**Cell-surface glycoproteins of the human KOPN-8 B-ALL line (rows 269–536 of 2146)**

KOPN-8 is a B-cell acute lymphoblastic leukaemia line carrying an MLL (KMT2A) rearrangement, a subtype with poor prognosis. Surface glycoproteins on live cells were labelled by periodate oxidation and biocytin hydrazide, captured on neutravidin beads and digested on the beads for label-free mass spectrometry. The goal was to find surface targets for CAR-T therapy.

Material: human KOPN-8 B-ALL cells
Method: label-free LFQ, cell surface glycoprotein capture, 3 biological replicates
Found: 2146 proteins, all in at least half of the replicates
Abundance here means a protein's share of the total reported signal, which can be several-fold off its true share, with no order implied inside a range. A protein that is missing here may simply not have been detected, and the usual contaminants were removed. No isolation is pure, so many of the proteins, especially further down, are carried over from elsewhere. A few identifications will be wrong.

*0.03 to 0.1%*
ABCD3 (ATP-binding cassette sub-family D member 3) [P28288]
ADAM17 (Disintegrin and metalloproteinase domain-containing protein 17) [P78536]
ADCY3 (Adenylate cyclase type 3) [O60266]
ADCY7 (Adenylate cyclase type 7) [P51828]
ANXA6 (Annexin A6) [P08133]
ARF5 (ADP-ribosylation factor 5) [P84085]
ARHGEF2 (Rho guanine nucleotide exchange factor 2) [Q92974]
ATM (Serine-protein kinase ATM) [Q13315]
ATP13A3 (Polyamine-transporting ATPase 13A3) [Q9H7F0]
ATP5F1C (ATP synthase F(1) complex subunit gamma, mitochondrial) [P36542]
ATP5MG (ATP synthase F(0) complex subunit g, mitochondrial) [O75964]
BTN2A1 (Butyrophilin subfamily 2 member A1) [Q7KYR7]
CANX (Calnexin) [P27824]
CAPN1 (Calpain-1 catalytic subunit) [P07384]
CCAR2 (Cell cycle and apoptosis regulator protein 2) [Q8N163]
CCT2 (T-complex protein 1 subunit beta) [P78371]
CCT4 (T-complex protein 1 subunit delta) [P50991]
CD58 (Lymphocyte function-associated antigen 3) [P19256]
CD74 (HLA class II histocompatibility antigen gamma chain) [P04233]
CFL1 (Cofilin-1) [P23528]
CHTF18 (Chromosome transmission fidelity protein 18 homolog) [Q8WVB6]
CNNM4 (Metal transporter CNNM4) [Q6P4Q7]
COPA (Coatomer subunit alpha) [P53621]
CYFIP2 (Cytoplasmic FMR1-interacting protein 2) [Q96F07]
DDX17 (Probable ATP-dependent RNA helicase DDX17) [Q92841]
DDX24 (ATP-dependent RNA helicase DDX24) [Q9GZR7]
DDX54 (ATP-dependent RNA helicase DDX54) [Q8TDD1]
DHX15 (ATP-dependent RNA helicase DHX15) [O43143]
DKC1 (H/ACA ribonucleoprotein complex subunit DKC1) [O60832]
DLAT (Dihydrolipoyllysine-residue acetyltransferase component of pyruvate dehydrogenase complex, mitochondrial) [P10515]
DNAJB11 (DnaJ homolog subfamily B member 11) [Q9UBS4]
DOCK10 (Dedicator of cytokinesis protein 10) [Q96BY6]
DOCK2 (Dedicator of cytokinesis protein 2) [Q92608]
DOCK8 (Dedicator of cytokinesis protein 8) [Q8NF50]
EEF2 (Elongation factor 2) [P13639]
EFNB2 (Ephrin-B2) [P52799]
EHD1 (EH domain-containing protein 1) [Q9H4M9]
EPB41L2 (Band 4.1-like protein 2) [O43491]
ERAP1 (Endoplasmic reticulum aminopeptidase 1) [Q9NZ08]
ESYT2 (Extended synaptotagmin-2) [A0FGR8]
FASN (Fatty acid synthase) [P49327]
FCGR2A (Low affinity immunoglobulin gamma Fc region receptor II-a) [P12318]
FLII (Protein flightless-1 homolog) [Q13045]
FLNB (Filamin-B) [O75369]
FLOT1 (Flotillin-1) [O75955]
GTF2I (General transcription factor II-I) [P78347]
GTPBP4 (GTP-binding protein 4) [Q9BZE4]
H1-2 (Histone H1.2) [P16403]
HCFC1 (Host cell factor 1) [P51610]
HNRNPA0 (Heterogeneous nuclear ribonucleoprotein A0) [Q13151]
HNRNPA1/HNRNPA1L2 (Heterogeneous nuclear ribonucleoprotein A1) [P09651]
HNRNPA2B1 (Heterogeneous nuclear ribonucleoproteins A2/B1) [P22626]
HNRNPA3 (Heterogeneous nuclear ribonucleoprotein A3) [P51991]
HNRNPC (Heterogeneous nuclear ribonucleoproteins C1/C2) [P07910]
HNRNPF (Heterogeneous nuclear ribonucleoprotein F) [P52597]
HP1BP3 (Heterochromatin protein 1-binding protein 3) [Q5SSJ5]
HSPA9 (Stress-70 protein, mitochondrial) [P38646]
HUWE1 (E3 ubiquitin-protein ligase HUWE1) [Q7Z6Z7]
IKZF1 (DNA-binding protein Ikaros) [Q13422]
IL1RAP (Interleukin-1 receptor accessory protein) [Q9NPH3]
INPP5D (Phosphatidylinositol 3,4,5-trisphosphate 5-phosphatase 1) [Q92835]
IQGAP1 (Ras GTPase-activating-like protein IQGAP1) [P46940]
JAK1 (Tyrosine-protein kinase JAK1) [P23458]
JAML (Junctional adhesion molecule-like) [Q86YT9]
KPNB1 (Importin subunit beta-1) [Q14974]
LAIR1 (Leukocyte-associated immunoglobulin-like receptor 1) [Q6GTX8]
LRRC8D (Volume-regulated anion channel subunit LRRC8D) [Q7L1W4]
MAP2K2 (Dual specificity mitogen-activated protein kinase kinase 2) [P36507]
MCM5 (DNA replication licensing factor MCM5) [P33992]
MILR1 (Allergin-1) [Q7Z6M3]
MYO18A (Unconventional myosin-XVIIIa) [Q92614]
MYO6 (Unconventional myosin-VI) [Q9UM54]
NAMPT (Nicotinamide phosphoribosyltransferase) [P43490]
NCAPD2 (Condensin complex subunit 1) [Q15021]
NCKAP1L (Nck-associated protein 1-like) [P55160]
NCL (Nucleolin) [P19338]
NONO (Non-POU domain-containing octamer-binding protein) [Q15233]
NPEPPS (Puromycin-sensitive aminopeptidase) [P55786]
NSUN2 (RNA cytosine C(5)-methyltransferase NSUN2) [Q08J23]
NT5E (5'-nucleotidase) [P21589]
NUP133 (Nuclear pore complex protein Nup133) [Q8WUM0]
NUP205 (Nuclear pore complex protein Nup205) [Q92621]
NUP210 (Nuclear pore membrane glycoprotein 210) [Q8TEM1]
OPA1 (Dynamin-like GTPase OPA1, mitochondrial) [O60313]
P2RY8 (S-geranylgeranyl-glutathione receptor P2RY8) [Q86VZ1]
PABPC1/PABPC3 (Polyadenylate-binding protein 1) [P11940]
PANX1 (Pannexin-1) [Q96RD7]
PCBP1 (Poly(rC)-binding protein 1) [Q15365]
PDCD11 (Protein RRP5 homolog) [Q14690]
PDHB (Pyruvate dehydrogenase E1 component subunit beta, mitochondrial) [P11177]
PDLIM1 (PDZ and LIM domain protein 1) [O00151]
PDS5A (Sister chromatid cohesion protein PDS5 homolog A) [Q29RF7]
PDS5B (Sister chromatid cohesion protein PDS5 homolog B) [Q9NTI5]
PHF6 (PHD finger protein 6) [Q8IWS0]
PLXNB1 (Plexin-B1) [O43157]
PRPF6 (Pre-mRNA-processing factor 6) [O94906]
PSMC5 (26S proteasome regulatory subunit 8) [P62195]
PSMD3 (26S proteasome non-ATPase regulatory subunit 3) [O43242]
PTPN6 (Tyrosine-protein phosphatase non-receptor type 6) [P29350]
PTPRCAP (Protein tyrosine phosphatase receptor type C-associated protein) [Q14761]
RAB11B/RAB11A (Ras-related protein Rab-11B) [Q15907]
RANBP2 (E3 SUMO-protein ligase RanBP2) [P49792]
RARS1 (Arginine--tRNA ligase, cytoplasmic) [P54136]
RB1 (Retinoblastoma-associated protein) [P06400]
RBBP4 (Histone-binding protein RBBP4) [Q09028]
RBM39 (RNA-binding protein 39) [Q14498]
RFC5 (Replication factor C subunit 5) [P40937]
RFTN1 (Raftlin) [Q14699]
RNF213 (E3 ubiquitin-protein ligase RNF213) [Q63HN8]
RPL12 (Large ribosomal subunit protein uL11) [P30050]
RPL14 (Large ribosomal subunit protein eL14) [P50914]
RPL15 (Large ribosomal subunit protein eL15) [P61313]
RPL19 (Large ribosomal subunit protein eL19) [P84098]
RPL24 (Large ribosomal subunit protein eL24) [P83731]
RPL27 (Large ribosomal subunit protein eL27) [P61353]
RPL27A (Large ribosomal subunit protein uL15) [P46776]
RPL34 (Large ribosomal subunit protein eL34) [P49207]
RPL5 (Large ribosomal subunit protein uL18) [P46777]
RPL6 (Large ribosomal subunit protein eL6) [Q02878]
RPL8 (Large ribosomal subunit protein uL2) [P62917]
RPS17 (Small ribosomal subunit protein eS17) [P08708]
RPS24 (Small ribosomal subunit protein eS24) [P62847]
RPS4X (Small ribosomal subunit protein eS4, X isoform) [P62701]
S1PR4 (Sphingosine 1-phosphate receptor 4) [O95977]
SEPTIN9 (Septin-9) [Q9UHD8]
SLC12A6 (Solute carrier family 12 member 6) [Q9UHW9]
SLC16A1 (Monocarboxylate transporter 1) [P53985]
SLC25A11 (Mitochondrial 2-oxoglutarate/malate carrier protein) [Q02978]
SLC2A3 (Solute carrier family 2, facilitated glucose transporter member 3) [P11169]
SLC2A5 (Solute carrier family 2, facilitated glucose transporter member 5) [P22732]
SLC39A6 (Zinc transporter ZIP6) [Q13433]
SLC43A1 (Large neutral amino acids transporter small subunit 3) [O75387]
SLC5A3 (Sodium/myo-inositol cotransporter) [P53794]
SLC5A6 (Sodium-dependent multivitamin transporter) [Q9Y289]
SLC6A6 (Sodium- and chloride-dependent taurine transporter) [P31641]
SLC7A6 (Y+L amino acid transporter 2) [Q92536]
SLC9A1 (Sodium/hydrogen exchanger 1) [P19634]
SMC4 (Structural maintenance of chromosomes protein 4) [Q9NTJ3]
SRRM2 (Serine/arginine repetitive matrix protein 2) [Q9UQ35]
STOML2 (Stomatin-like protein 2, mitochondrial) [Q9UJZ1]
STT3A (Dolichyl-diphosphooligosaccharide--protein glycosyltransferase subunit STT3A) [P46977]
STT3B (Dolichyl-diphosphooligosaccharide--protein glycosyltransferase subunit STT3B) [Q8TCJ2]
SUPT16H (FACT complex subunit SPT16) [Q9Y5B9]
SYPL1 (Synaptophysin-like protein 1) [Q16563]
SYT1 (Synaptotagmin-1) [P21579]
TECR (Very-long-chain enoyl-CoA reductase) [Q9NZ01]
TGFBR2 (TGF-beta receptor type-2) [P37173]
TM9SF3 (Transmembrane 9 superfamily member 3) [Q9HD45]
TUBA4A (Tubulin alpha-4A chain) [P68366]
TUBB8 (Tubulin beta-8 chain) [Q3ZCM7]
UPF1 (Regulator of nonsense transcripts 1) [Q92900]
UQCRC1 (Cytochrome b-c1 complex subunit 1, mitochondrial) [P31930]
XRCC6 (X-ray repair cross-complementing protein 6) [P12956]

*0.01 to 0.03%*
ADNP (Activity-dependent neuroprotector homeobox protein) [Q9H2P0]
AFG3L2 (Mitochondrial inner membrane m-AAA protease component AFG3L2) [Q9Y4W6]
AIMP2 (Aminoacyl tRNA synthase complex-interacting multifunctional protein 2) [Q13155]
ALDH18A1 (Delta-1-pyrroline-5-carboxylate synthase) [P54886]
ANXA2/ANXA2P2 (Annexin A2) [P07355]
ARF1/ARF3 (ADP-ribosylation factor 1) [P84077]
ARF4 (ADP-ribosylation factor 4) [P18085]
ATG9A (Autophagy-related protein 9A) [Q7Z3C6]
ATL3 (Atlastin-3) [Q6DD88]
BTK (Tyrosine-protein kinase BTK) [Q06187]
CAMK2D (Calcium/calmodulin-dependent protein kinase type II subunit delta) [Q13557]
CCT6A (T-complex protein 1 subunit zeta) [P40227]
CCT8 (T-complex protein 1 subunit theta) [P50990]
CD151 (CD151 antigen) [P48509]
CD300A (CMRF35-like molecule 8) [Q9UGN4]
CD46 (Membrane cofactor protein) [P15529]
CLDND1 (Claudin domain-containing protein 1) [Q9NY35]
CORO1A (Coronin-1A) [P31146]
DDX19A (ATP-dependent RNA helicase DDX19A) [Q9NUU7]
DDX3X/DDX3Y (ATP-dependent RNA helicase DDX3X) [O00571]
DECR1 (2,4-dienoyl-CoA reductase [(3E)-enoyl-CoA-producing], mitochondrial) [Q16698]
DNAJA1 (DnaJ homolog subfamily A member 1) [P31689]
ECH1 (Delta(3,5)-Delta(2,4)-dienoyl-CoA isomerase, mitochondrial) [Q13011]
EFTUD2 (116 kDa U5 small nuclear ribonucleoprotein component) [Q15029]
EIF3A (Eukaryotic translation initiation factor 3 subunit A) [Q14152]
EIF3F (Eukaryotic translation initiation factor 3 subunit F) [O00303]
EIF4A1 (Eukaryotic initiation factor 4A-I) [P60842]
ESYT1 (Extended synaptotagmin-1) [Q9BSJ8]
FADS2 (Acyl-CoA 6-desaturase) [O95864]
FAM120A (Constitutive coactivator of PPAR-gamma-like protein 1) [Q9NZB2]
FAS (Tumor necrosis factor receptor superfamily member 6) [P25445]
FLNA (Filamin-A) [P21333]
FLOT2 (Flotillin-2) [Q14254]
FLVCR1 (Choline/ethanolamine transporter FLVCR1) [Q9Y5Y0]
GNB1 (Guanine nucleotide-binding protein G(I)/G(S)/G(T) subunit beta-1) [P62873]
GNL3 (Guanine nucleotide-binding protein-like 3) [Q9BVP2]
HADHA (Trifunctional enzyme subunit alpha, mitochondrial) [P40939]
HDAC1 (Histone deacetylase 1) [Q13547]
HNRNPL (Heterogeneous nuclear ribonucleoprotein L) [P14866]
HNRNPUL2 (Heterogeneous nuclear ribonucleoprotein U-like protein 2) [Q1KMD3]
HSPH1 (Heat shock protein 105 kDa) [Q92598]
IFNGR1 (Interferon gamma receptor 1) [P15260]
IGSF3 (Immunoglobulin superfamily member 3) [O75054]
IL3RA (Interleukin-3 receptor subunit alpha) [P26951]
ILF2 (Interleukin enhancer-binding factor 2) [Q12905]
IPO5 (Importin-5) [O00410]
IPO7 (Importin-7) [O95373]
JUP (Junction plakoglobin) [P14923]
LCP1 (Plastin-2) [P13796]
LY9 (T-lymphocyte surface antigen Ly-9) [Q9HBG7]
M6PR (Cation-dependent mannose-6-phosphate receptor) [P20645]
MCM2 (DNA replication licensing factor MCM2) [P49736]
MCM3 (DNA replication licensing factor MCM3) [P25205]
MSH2 (DNA mismatch repair protein Msh2) [P43246]
MSH6 (DNA mismatch repair protein Msh6) [P52701]
MT-CO2 (Cytochrome c oxidase subunit 2) [P00403]
MT-CO3 (Cytochrome c oxidase subunit 3) [P00414]
MYH10 (Myosin-10) [P35580]
MYL6 (Myosin light polypeptide 6) [P60660]
NCAPH (Condensin complex subunit 2) [Q15003]
NCSTN (Nicastrin) [Q92542]
NDUFA9 (NADH dehydrogenase [ubiquinone] 1 alpha subcomplex subunit 9, mitochondrial) [Q16795]
NECTIN2 (Nectin-2) [Q92692]
NNT (NAD(P) transhydrogenase, mitochondrial) [Q13423]
NSF (Vesicle-fusing ATPase) [P46459]
NUP107 (Nuclear pore complex protein Nup107) [P57740]
OAS2 (2'-5'-oligoadenylate synthase 2) [P29728]
P4HB (Protein disulfide-isomerase) [P07237]
PACC1 (Proton-activated chloride channel) [Q9H813]
PAICS (Bifunctional phosphoribosylaminoimidazole carboxylase/phosphoribosylaminoimidazole succinocarboxamide synthetase) [P22234]
PCBP2 (Poly(rC)-binding protein 2) [Q15366]
PCNA (Proliferating cell nuclear antigen) [P12004]
PDCD6IP (Programmed cell death 6-interacting protein) [Q8WUM4]
PFN1 (Profilin-1) [P07737]
PPIA (Peptidyl-prolyl cis-trans isomerase A) [P62937]
PRPF19 (Pre-mRNA-processing factor 19) [Q9UMS4]
PRPF40A (Pre-mRNA-processing factor 40 homolog A) [O75400]
PSMC4 (26S proteasome regulatory subunit 6B) [P43686]
PTPRD (Receptor-type tyrosine-protein phosphatase delta) [P23468]
PTPRE (Receptor-type tyrosine-protein phosphatase epsilon) [P23469]
PTPRJ (Receptor-type tyrosine-protein phosphatase eta) [Q12913]
RASAL3 (RAS protein activator like-3) [Q86YV0]
RBM14 (RNA-binding protein 14) [Q96PK6]
RBM25 (RNA-binding protein 25) [P49756]
RPLP1 (Large ribosomal subunit protein P1) [P05386]
RPS27L (Ribosomal protein eS27-like) [Q71UM5]
RPSA (Small ribosomal subunit protein uS2) [P08865]
RUVBL1 (RuvB-like 1) [Q9Y265]
SCARB1 (Scavenger receptor class B member 1) [Q8WTV0]
SEC61A1 (Protein transport protein Sec61 subunit alpha isoform 1) [P61619]
SEMA4A (Semaphorin-4A) [Q9H3S1]
SF3B3 (Splicing factor 3B subunit 3) [Q15393]
SLC26A6 (Solute carrier family 26 member 6) [Q9BXS9]
SLC31A1 (High affinity copper uptake protein 1) [O15431]
SLC4A2 (Anion exchange protein 2) [P04920]
SLC7A3 (Cationic amino acid transporter 3) [Q8WY07]
SMAGP (Small cell adhesion glycoprotein) [Q0VAQ4]
SMARCA4 (SWI/SNF-related matrix-associated actin-dependent regulator of chromatin subfamily A member 4) [P51532]
SMARCD2 (SWI/SNF-related matrix-associated actin-dependent regulator of chromatin subfamily D member 2) [Q92925]
SNRPD1 (Small nuclear ribonucleoprotein Sm D1) [P62314]
SPINT1 (Kunitz-type protease inhibitor 1) [O43278]
SRP68 (Signal recognition particle subunit SRP68) [Q9UHB9]
SUN2 (SUN domain-containing protein 2) [Q9UH99]
SYNCRIP (Heterogeneous nuclear ribonucleoprotein Q) [O60506]
TLN1 (Talin-1) [Q9Y490]
TMC8 (Transmembrane channel-like protein 8) [Q8IU68]
TMEM237 (Transmembrane protein 237) [Q96Q45]
TNFRSF13C (Tumor necrosis factor receptor superfamily member 13C) [Q96RJ3]
TRMT10C (tRNA methyltransferase 10 homolog C) [Q7L0Y3]
TSPAN14 (Tetraspanin-14) [Q8NG11]
UHRF1 (E3 ubiquitin-protein ligase UHRF1) [Q96T88]
VDAC2 (Non-selective voltage-gated ion channel VDAC2) [P45880]
VDAC3 (Non-selective voltage-gated ion channel VDAC3) [Q9Y277]
YWHAQ (14-3-3 protein theta) [P27348]
ZC3HAV1 (Zinc finger CCCH-type antiviral protein 1) [Q7Z2W4]